RNA-binding protein with serine-rich domain 1 (RNPS1) in Sus scrofa [A0A286ZLK7]

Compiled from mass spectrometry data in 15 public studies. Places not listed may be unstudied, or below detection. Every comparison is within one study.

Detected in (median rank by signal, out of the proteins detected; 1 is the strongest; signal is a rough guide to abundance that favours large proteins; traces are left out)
• pancreatic ductal organoids [rank 1300 of 8300 (1 study)]
• pancreas [rank 1200 of 6500 (2 studies, 740 to 1600)]
• liver [rank 1400 of 5600 (1 study)]
• lung [rank 1500 of 4600 (1 study)]
• airway leukocytes [rank 1100 of 2400 (1 study)]
• breast [rank 1100 of 2200 (1 study)]
• endometrium [rank 1800 of 5100 (1 study)]
• proximal colon [rank 1500 of 3500 (1 study)]
• anterior pituitary cells [rank 2100 of 6400 (1 study)]
• caudate nucleus [rank 1900 of 5100 (1 study)]
• cerebral cortex [rank 1800 of 4600 (1 study)]
• IPEC-J2 cells (Sus scrofa with Salmonella enterica) [rank 1300 of 2100 (1 study)]
• lung [rank 2300 of 4200 (2 studies, 1400 to 3300)]
• cecum [rank 2200 of 3500 (1 study)]
• pituitary gland [rank 3100 of 6400 (1 study)]
• kidney [rank 2200 of 3300 (1 study)]